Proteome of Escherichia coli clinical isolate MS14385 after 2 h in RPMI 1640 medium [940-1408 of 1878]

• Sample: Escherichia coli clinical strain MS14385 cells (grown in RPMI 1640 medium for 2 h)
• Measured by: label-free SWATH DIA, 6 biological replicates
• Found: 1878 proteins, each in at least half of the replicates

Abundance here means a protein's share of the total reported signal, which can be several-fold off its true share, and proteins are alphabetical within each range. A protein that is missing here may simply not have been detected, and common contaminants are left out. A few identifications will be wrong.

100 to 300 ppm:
Gene,Protein name
creA,Protein CreA
fdnG,"Formate dehydrogenase, nitrate-inducible, major subunit"
folC,Dihydrofolate synthase/folylpolyglutamate synthase
minC,Septum site-determining protein MinC
nlpE,Lipoprotein NlpE
patZ,Peptidyl-lysine N-acetyltransferase PatZ
ptsN,Nitrogen regulatory protein

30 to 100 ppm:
Gene name,Name
aas,Bifunctional protein Aas
adhP,"Alcohol dehydrogenase, propanol-preferring"
adiA,Biodegradative arginine decarboxylase
allR,HTH-type transcriptional repressor AllR
amn,AMP nucleosidase
ampD,"1,6-anhydro-N-acetylmuramyl-L-alanine amidase AmpD"
amyA,Cytoplasmic alpha-amylase
anmK,Anhydro-N-acetylmuramic acid kinase
ansA,L-asparaginase 1
apaH,Bis(5'-nucleosyl)-tetraphosphatase [symmetrical]
appC,Cytochrome bd-II ubiquinol oxidase subunit 1
araA,L-arabinose isomerase
argE,Acetylornithine deacetylase
argP,HTH-type transcriptional regulator ArgP
arnA,Bifunctional polymyxin resistance protein ArnA
arnB,UDP-4-amino-4-deoxy-L-arabinose--oxoglutarate aminotransferase
aroE,Shikimate dehydrogenase (NADP(+))
arsC,Arsenate reductase
artJ,ABC transporter arginine-binding protein 1
artP,Arginine transport ATP-binding protein ArtP
astC,Succinylornithine transaminase
avtA,Valine--pyruvate aminotransferase
basR,Transcriptional regulatory protein BasR
betB,Betaine aldehyde dehydrogenase
birA,Bifunctional ligase/repressor BirA
blc,Outer membrane lipoprotein Blc
bolA,DNA-binding transcriptional regulator BolA
btuB,Vitamin B12 transporter BtuB
caiD,Carnitinyl-CoA dehydratase
cca,Multifunctional CCA protein
ccdB,Toxin CcdB
cfa,Cyclopropane-fatty-acyl-phospholipid synthase
cirA,Colicin I receptor
clsA,Cardiolipin synthase A
cmoA,Carboxy-S-adenosyl-L-methionine synthase
cmoB,tRNA U34 carboxymethyltransferase
cnu,OriC-binding nucleoid-associated protein
coaA,Pantothenate kinase
coaD,Phosphopantetheine adenylyltransferase
corA,Magnesium transport protein CorA
corC,Magnesium and cobalt efflux protein CorC
cpdA,"3',5'-cyclic adenosine monophosphate phosphodiesterase CpdA"
cpxA,Sensor histidine kinase CpxA
csdA,Cysteine desulfurase CsdA
csdE,Sulfur acceptor protein CsdE
csrA,Carbon storage regulator
cusC,Cation efflux system protein CusC
cusF,Cation efflux system protein CusF
cusS,Sensor histidine kinase CusS
cyaY,Iron-sulfur cluster assembly protein CyaY
cydB,Cytochrome bd-I ubiquinol oxidase subunit 2
cydD,Glutathione/L-cysteine transport system ATP-binding/permease protein CydD
cyoB,Cytochrome bo(3) ubiquinol oxidase subunit 1
cysB,HTH-type transcriptional regulator CysB
cysG,Siroheme synthase
dadA,D-amino acid dehydrogenase
dadX,"Alanine racemase, catabolic"
dapB,4-hydroxy-tetrahydrodipicolinate reductase
dapE,Succinyl-diaminopimelate desuccinylase
dapF,Diaminopimelate epimerase
dcuA,C4-dicarboxylate transporter DcuA
dedD,Cell division protein DedD
degS,Serine endoprotease DegS
dkgB,Methylglyoxal reductase DkgB
dnaB,Replicative DNA helicase DnaB
dnaT,Replication restart protein DnaT
dnaX,DNA polymerase III subunit tau
dsbG,Thiol:disulfide interchange protein DsbG
edd,Phosphogluconate dehydratase
emrA,Multidrug export protein EmrA
entF,Enterobactin synthase component F
epd,D-erythrose-4-phosphate dehydrogenase
eptC,Phosphoethanolamine transferase EptC
era,GTPase Era
eutL,Bacterial microcompartment shell protein EutL
evgA,DNA-binding transcriptional activator EvgA
exuR,Exu regulon transcriptional regulator
fabR,HTH-type transcriptional repressor FabR
fadA,3-ketoacyl-CoA thiolase FadA
fadI,3-ketoacyl-CoA thiolase FadI
fadJ,Fatty acid oxidation complex subunit alpha
fadL,Long-chain fatty acid transport protein
fdx,2Fe-2S ferredoxin
fepA,Ferrienterobactin receptor
fetA,Probable iron export ATP-binding protein FetA
fis,DNA-binding protein Fis
fldA,Flavodoxin 1
fnr,Fumarate and nitrate reduction regulatory protein
focA,Formate channel FocA
folA,Dihydrofolate reductase
folE,GTP cyclohydrolase 1
fpr,Flavodoxin/ferredoxin--NADP reductase
frdC,Fumarate reductase subunit C
fsaA,Fructose-6-phosphate aldolase 1
fsaB,Fructose-6-phosphate aldolase 2
ftnA,Bacterial non-heme ferritin
ftsE,Cell division ATP-binding protein FtsE
ftsN,Cell division protein FtsN
ftsP,Cell division protein FtsP
fumC,Fumarate hydratase class II
garL,5-keto-4-deoxy-D-glucarate aldolase
gcl,Glyoxylate carboligase
gcvR,Glycine cleavage system transcriptional repressor
ghrA,Glyoxylate/hydroxypyruvate reductase A
glaH,Glutarate 2-hydroxylase
glcG,Protein GlcG
glnD,Bifunctional uridylyltransferase/uridylyl-removing enzyme
glnG,DNA-binding transcriptional regulator NtrC
gloC,Hydroxyacylglutathione hydrolase GloC
gmhB,"D-glycero-beta-D-manno-heptose-1,7-bisphosphate 7-phosphatase"
gnsA,Protein GnsA
gnsB,Protein GnsB
gntR,HTH-type transcriptional regulator GntR
gpmB,Probable phosphoglycerate mutase GpmB
gpt,Xanthine-guanine phosphoribosyltransferase
gsk,Guanosine-inosine kinase
gss,Bifunctional glutathionylspermidine synthetase/amidase
hcxB,Hydroxycarboxylate dehydrogenase B
hemD,Uroporphyrinogen-III synthase
hisC,Histidinol-phosphate aminotransferase
hisD,Histidinol dehydrogenase
hisG,ATP phosphoribosyltransferase
hisH,Imidazole glycerol phosphate synthase subunit HisH
hscB,Co-chaperone protein HscB
hslJ,Heat shock protein HslJ
htpX,Protease HtpX
hxpB,Hexitol phosphatase B
hybA,Hydrogenase-2 operon protein HybA
hybO,Hydrogenase-2 small chain
hypE,Carbamoyl dehydratase HypE
ibaG,Acid stress protein IbaG
ibpA,Small heat shock protein IbpA
ihfB,Integration host factor subunit beta
iraP,Anti-adapter protein IraP
iscA,Iron-binding protein IscA
iscU,Iron-sulfur cluster assembly scaffold protein IscU
ispD,2-C-methyl-D-erythritol 4-phosphate cytidylyltransferase
ispE,4-diphosphocytidyl-2-C-methyl-D-erythritol kinase
ispF,"2-C-methyl-D-erythritol 2,4-cyclodiphosphate synthase"
ispH,4-hydroxy-3-methylbut-2-enyl diphosphate reductase
kch,Voltage-gated potassium channel Kch
kdgK,2-dehydro-3-deoxygluconokinase
kdsC,3-deoxy-D-manno-octulosonate 8-phosphate phosphatase KdsC
kdsD,Arabinose 5-phosphate isomerase KdsD
lacZ,Beta-galactosidase
lamB,Maltoporin
letB,Lipophilic envelope-spanning tunnel protein B
leuC,3-isopropylmalate dehydratase large subunit
lexA,LexA repressor
lhgD,L-2-hydroxyglutarate dehydrogenase
livJ,Leu/Ile/Val-binding protein
lnt,Apolipoprotein N-acyltransferase
lolD,Lipoprotein-releasing system ATP-binding protein LolD
lplA,Lipoate-protein ligase A
lpp,Major outer membrane lipoprotein Lpp
lptA,Lipopolysaccharide export system protein LptA
lptE,LPS-assembly lipoprotein LptE
lptG,Lipopolysaccharide export system permease protein LptG
lpxB,Lipid-A-disaccharide synthase
lpxC,UDP-3-O-acyl-N-acetylglucosamine deacetylase
lpxD,UDP-3-O-(3-hydroxymyristoyl)glucosamine N-acyltransferase
lpxM,Lipid A biosynthesis myristoyltransferase
lsrB,Autoinducer 2-binding protein LsrB
lsrF,"3-hydroxy-5-phosphonooxypentane-2,4-dione thiolase"
ltaE,Low specificity L-threonine aldolase
lysC,Lysine-sensitive aspartokinase 3
malK,Maltose/maltodextrin import ATP-binding protein MalK
malQ,4-alpha-glucanotransferase
malY,Protein MalY
mdaB,NADPH:quinone oxidoreductase MdaB
mdtB,Multidrug resistance protein MdtB
menC,o-succinylbenzoate synthase
menD,2-succinyl-5-enolpyruvyl-6-hydroxy-3-cyclohexene-1-carboxylate synthase
menF,Isochorismate synthase MenF
metE,5-methyltetrahydropteroyltriglutamate--homocysteine methyltransferase
metL,Bifunctional aspartokinase/homoserine dehydrogenase 2
metN,Methionine import ATP-binding protein MetN
mglA,Galactose/methyl galactoside import ATP-binding protein MglA
mipA,MltA-interacting protein
mlaB,Intermembrane phospholipid transport system binding protein MlaB
mlaF,Intermembrane phospholipid transport system ATP-binding protein MlaF
mlc,DNA-binding transcriptional repressor Mlc
mltB,Membrane-bound lytic murein transglycosylase B
mnmA,tRNA-specific 2-thiouridylase MnmA
mnmG,tRNA uridine 5-carboxymethylaminomethyl modification enzyme MnmG
moaE,Molybdopterin synthase catalytic subunit
modE,DNA-binding transcriptional dual regulator ModE
modF,ABC transporter ATP-binding protein ModF
mrcA,Penicillin-binding protein 1A
mreC,Cell shape-determining protein MreC
msbA,ATP-dependent lipid A-core flippase
mscK,Mechanosensitive channel MscK
msrB,Peptide methionine sulfoxide reductase MsrB
msrC,Free methionine-R-sulfoxide reductase
msrP,Protein-methionine-sulfoxide reductase catalytic subunit MsrP
mukE,Chromosome partition protein MukE
murB,UDP-N-acetylenolpyruvoylglucosamine reductase
murI,Glutamate racemase
murQ,N-acetylmuramic acid 6-phosphate etherase
mutL,DNA mismatch repair protein MutL
nadC,Nicotinate-nucleotide pyrophosphorylase [carboxylating]
nadR,Trifunctional NAD biosynthesis/regulator protein NadR
nagC,DNA-binding transcriptional dual regulator NagC
nagK,N-acetyl-D-glucosamine kinase
nanK,N-acetylmannosamine kinase
nanQ,N-acetylneuraminate anomerase NanQ
nanR,HTH-type transcriptional repressor NanR
napB,"Periplasmic nitrate reductase, electron transfer subunit"
narI,Respiratory nitrate reductase 1 gamma chain
narP,Nitrate/nitrite response regulator protein NarP
narY,Respiratory nitrate reductase 2 beta chain
ndh,Type II NADH:quinone oxidoreductase
nlpI,Lipoprotein NlpI
nsrR,HTH-type transcriptional repressor NsrR
nudE,ADP compounds hydrolase NudE
nudJ,Phosphatase NudJ
nudL,Uncharacterized Nudix hydrolase NudL
ompT,Protease 7
orn,Oligoribonuclease
otsB,Trehalose-6-phosphate phosphatase
panD,Aspartate 1-decarboxylase
parE,DNA topoisomerase 4 subunit B
patD,Gamma-aminobutyraldehyde dehydrogenase
pcm,Protein-L-isoaspartate O-methyltransferase
pcnB,Poly(A) polymerase I
pdxA,4-hydroxythreonine-4-phosphate dehydrogenase
pdxK,Pyridoxine/pyridoxal/pyridoxamine kinase
pflD,Probable dehydratase PflD
pheA,Bifunctional chorismate mutase/prephenate dehydratase
phoB,Phosphate regulon transcriptional regulatory protein PhoB
plsC,1-acyl-sn-glycerol-3-phosphate acyltransferase
pncB,Nicotinate phosphoribosyltransferase
potA,Spermidine/putrescine import ATP-binding protein PotA
potF,Putrescine-binding periplasmic protein PotF
ppnP,Pyrimidine/purine nucleoside phosphorylase
pqiC,Intermembrane transport lipoprotein PqiC
pqqL,Probable zinc protease PqqL
prfA,Peptide chain release factor RF1
prkB,Probable phosphoribulokinase
prmA,Ribosomal protein L11 methyltransferase
prmB,Ribosomal protein uL3 glutamine methyltransferase
proX,Glycine betaine/proline betaine-binding periplasmic protein
pssA,CDP-diacylglycerol--serine O-phosphatidyltransferase PssA
pstB,Phosphate import ATP-binding protein PstB
ptrB,Protease 2
ptsP,Phosphoenolpyruvate-dependent phosphotransferase system
purN,Phosphoribosylglycinamide formyltransferase
purR,HTH-type transcriptional repressor PurR
qorB,Quinone oxidoreductase 2
queA,S-adenosylmethionine:tRNA ribosyltransferase-isomerase
queE,7-carboxy-7-deazaguanine synthase
queF,NADPH-dependent 7-cyano-7-deazaguanine reductase
radA,DNA repair protein RadA
rarA,Replication-associated recombination protein A
rbsK,Ribokinase
rclA,Probable pyridine nucleotide-disulfide oxidoreductase RclA
rcnB,Nickel/cobalt homeostasis protein RcnB
rcsF,Outer membrane lipoprotein RcsF
rdgC,Recombination-associated protein RdgC
repB,RepFIB replication protein A
rhlE,ATP-dependent RNA helicase RhlE
rhmR,Uncharacterized HTH-type transcriptional regulator RhmR
ribA,GTP cyclohydrolase-2
ribF,Bifunctional riboflavin kinase/FMN adenylyltransferase
rimM,Ribosome maturation factor RimM
rimO,Ribosomal protein uS12 methylthiotransferase RimO
rlhA,23S rRNA 5-hydroxycytidine C2501 synthase
rlmE,Ribosomal RNA large subunit methyltransferase E
rlmG,Ribosomal RNA large subunit methyltransferase G
rlmI,Ribosomal RNA large subunit methyltransferase I
rlmM,Ribosomal RNA large subunit methyltransferase M
rlmN,Dual-specificity RNA methyltransferase RlmN
rluB,Ribosomal large subunit pseudouridine synthase B
rluE,Ribosomal large subunit pseudouridine synthase E
rmf,Ribosome modulation factor
rmuC,DNA recombination protein RmuC
roxA,Ribosomal protein uL16 3-hydroxylase
rpoE,ECF RNA polymerase sigma-E factor
rpoN,RNA polymerase sigma-54 factor
rraB,Regulator of ribonuclease activity B
rsfS,Ribosomal silencing factor RsfS
rsgA,Small ribosomal subunit biogenesis GTPase RsgA
rsmA,Ribosomal RNA small subunit methyltransferase A
rsmB,Ribosomal RNA small subunit methyltransferase B
rsmE,Ribosomal RNA small subunit methyltransferase E
rsmG,Ribosomal RNA small subunit methyltransferase G
rsmI,Ribosomal RNA small subunit methyltransferase I
rsuA,Ribosomal small subunit pseudouridine synthase A
ruvB,Holliday junction branch migration complex subunit RuvB
sapA,Probable ABC transporter periplasmic-binding protein SapA
sapF,Putrescine export system ATP-binding protein SapF
sbcB,Exodeoxyribonuclease I
sdaA,L-serine dehydratase 1
secF,Protein translocase subunit SecF
secY,Protein translocase subunit SecY
selB,Selenocysteine-specific elongation factor
serB,Phosphoserine phosphatase
sixA,Phosphohistidine phosphatase SixA
speD,S-adenosylmethionine decarboxylase proenzyme
speE,Polyamine aminopropyltransferase
speG,Spermidine N(1)-acetyltransferase
spoT,Bifunctional (p)ppGpp synthase/hydrolase SpoT
sppA,Protease 4
sseB,Protein SseB
ssnA,Putative aminohydrolase SsnA
sufA,Iron-sulfur cluster assembly protein SufA
sufE,Cysteine desulfuration protein SufE
tabA,Toxin-antitoxin biofilm protein TabA
tamA,Translocation and assembly module subunit TamA
tehB,Tellurite methyltransferase
tgt,Queuine tRNA-ribosyltransferase
thiI,tRNA sulfurtransferase
thiL,Thiamine-monophosphate kinase
thrB,Homoserine kinase
tmk,Thymidylate kinase
tolA,Tol-Pal system protein TolA
tolQ,Tol-Pal system protein TolQ
traT,TraT complement resistance protein
trmD,tRNA (guanine-N(1)-)-methyltransferase
trmJ,tRNA (cytidine/uridine-2'-O-)-methyltransferase TrmJ
trmL,tRNA (cytidine(34)-2'-O)-methyltransferase
trpR,Trp operon repressor
truB,tRNA pseudouridine synthase B
tsaD,tRNA N6-adenosine threonylcarbamoyltransferase
tsaE,tRNA threonylcarbamoyladenosine biosynthesis protein TsaE
tusE,Sulfurtransferase TusE
tyrR,HTH-type transcriptional regulatory protein TyrR
ubiB,Probable protein kinase UbiB
ubiF,3-demethoxyubiquinol 3-hydroxylase
ubiG,Ubiquinone biosynthesis O-methyltransferase
ubiH,2-octaprenyl-6-methoxyphenol hydroxylase
ubiI,2-octaprenylphenol hydroxylase
ugpQ,"Glycerophosphodiester phosphodiesterase, cytoplasmic"
ulaB,Ascorbate-specific PTS system EIIB component
ulaG,Probable L-ascorbate-6-phosphate lactonase UlaG
ulaR,HTH-type transcriptional regulator UlaR
uspC,Universal stress protein C
uup,ATP-binding protein Uup
uvrD,DNA helicase II
uvrY,Response regulator UvrY
uxaA,Altronate dehydratase
uxaB,Altronate oxidoreductase
waaA,3-deoxy-D-manno-octulosonic acid transferase
waaF,Lipopolysaccharide heptosyltransferase 2
wecC,UDP-N-acetyl-D-mannosamine dehydrogenase
wecE,"dTDP-4-amino-4,6-dideoxygalactose transaminase"
wzzB,Chain length determinant protein
wzzE,ECA polysaccharide chain length modulation protein
xdhA,Putative xanthine dehydrogenase molybdenum-binding subunit XdhA
xdhB,Putative xanthine dehydrogenase FAD-binding subunit XdhB
xseB,Exodeoxyribonuclease 7 small subunit
xylB,Xylulose kinase
xylF,D-xylose-binding periplasmic protein
yaaA,DNA-binding and peroxide stress resistance protein YaaA
yadG,Uncharacterized ABC transporter ATP-binding protein YadG
yaeP,UPF0253 protein YaeP
yagU,Inner membrane protein YagU
yaiA,Uncharacterized protein YaiA
ybaA,Uncharacterized protein YbaA
ybaL,Putative cation/proton antiporter YbaL
ybbA,Uncharacterized ABC transporter ATP-binding protein YbbA
ybfF,Esterase YbfF
ybhF,Probable multidrug ABC transporter ATP-binding protein YbhF
ybhK,Putative gluconeogenesis factor
ybhL,Inner membrane protein YbhL
ybiU,Uncharacterized protein YbiU
ybiV,Sugar phosphatase YbiV
ybiW,Probable dehydratase YbiW
ybjX,Uncharacterized protein YbjX
ycaO,Ribosomal protein S12 methylthiotransferase accessory factor YcaO
ycaR,UPF0434 protein YcaR
ycbB,"Probable L,D-transpeptidase YcbB"
ycbJ,Uncharacterized protein YcbJ
ycbX,Uncharacterized protein YcbX
ycbZ,Putative Lon protease homolog
yccX,Acylphosphatase
ycdX,Probable phosphatase YcdX
ycdY,Chaperone protein YcdY
yceB,Uncharacterized lipoprotein YceB
yceD,Large ribosomal RNA subunit accumulation protein YceD
yceI,Protein YceI
yceM,Putative oxidoreductase YceM
ycfH,Uncharacterized metal-dependent hydrolase YcfH
ycgL,Protein YcgL
yciA,Acyl-CoA thioester hydrolase YciA
yciK,Uncharacterized oxidoreductase YciK
ycjX,Ras-like GTPase YcjX
ydcF,Protein YdcF
yddE,Uncharacterized isomerase YddE
yddH,Uncharacterized protein YddH
ydeI,Uncharacterized protein YdeI
ydhQ,Protein YdhQ
ydiH,Uncharacterized protein YdiH
yeaH,UPF0229 protein YeaH
yeaO,Uncharacterized protein YeaO
yebE,Inner membrane protein YebE
yebY,Uncharacterized protein YebY
yecA,Uncharacterized protein YecA
yecD,Isochorismatase family protein YecD
yecM,Protein YecM
yedD,Uncharacterized lipoprotein YedD
yedP,Mannosyl-3-phosphoglycerate phosphatase
yeiE,Uncharacterized HTH-type transcriptional regulator YeiE
yeiP,Elongation factor P-like protein
yeiQ,Uncharacterized oxidoreductase YeiQ
yfaY,NMN amidohydrolase-like protein YfaY
yfcD,Uncharacterized Nudix hydrolase YfcD
yfcG,Disulfide-bond oxidoreductase YfcG
yfcL,Uncharacterized protein YfcL
yfeY,Uncharacterized protein YfeY
yffB,Protein YffB
ygfB,UPF0149 protein YgfB
ygfM,Uncharacterized protein YgfM
yggN,Uncharacterized protein YggN
yggS,Pyridoxal phosphate homeostasis protein
yggX,Probable Fe(2+)-trafficking protein
yghX,Putative hydrolase fragment YghX
ygiB,UPF0441 protein YgiB
ygiS,Probable deoxycholate-binding periplasmic protein YgiS
ygjR,Uncharacterized oxidoreductase YgjR
yhdP,Intermembrane phospholipid transporter YhdP
yheS,Probable ATP-binding protein YheS
yhfA,Protein YhfA
yiaD,Probable lipoprotein YiaD
yibL,Uncharacterized protein YibL
yidB,Uncharacterized protein YidB
yidR,Uncharacterized protein YidR
yigB,5-amino-6-(5-phospho-D-ribitylamino)uracil phosphatase YigB
yihX,Alpha-D-glucose 1-phosphate phosphatase YihX
yjaG,Uncharacterized protein YjaG
yjbQ,UPF0047 protein YjbQ
yjdI,Uncharacterized protein YjdI
yjdJ,Uncharacterized protein YjdJ
yjdM,Protein YjdM
yjeI,Uncharacterized protein YjeI
yjfP,Esterase YjfP
yjiA,Zinc chaperone YjiA
yjiM,Putative dehydratase subunit YjiM
yjjI,Uncharacterized protein YjjI
ykgE,Uncharacterized protein YkgE
ykgF,Uncharacterized electron transport protein YkgF
ymgD,Uncharacterized protein YmgD
ynfE,Putative dimethyl sulfoxide reductase chain YnfE
ynjB,Protein YnjB
yoaC,Uncharacterized protein YoaC
yohF,Uncharacterized oxidoreductase YohF
ypdB,Transcriptional regulatory protein YpdB
ypfH,Esterase YpfH
ypfJ,Uncharacterized protein YpfJ
yqaB,Fructose-1-phosphate phosphatase YqaB
yqfB,N(4)-acetylcytidine amidohydrolase
yqgE,UPF0301 protein YqgE
yqjH,NADPH-dependent ferric-chelate reductase
ysgA,Putative carboxymethylenebutenolidase
ytfJ,Uncharacterized protein YtfJ
ytfP,Gamma-glutamylcyclotransferase family protein YtfP
zapA,Cell division protein ZapA
zapD,Cell division protein ZapD
zinT,Metal-binding protein ZinT
zntA,Zinc/cadmium/lead-transporting P-type ATPase
zntB,Zinc transport protein ZntB
znuA,High-affinity zinc uptake system protein ZnuA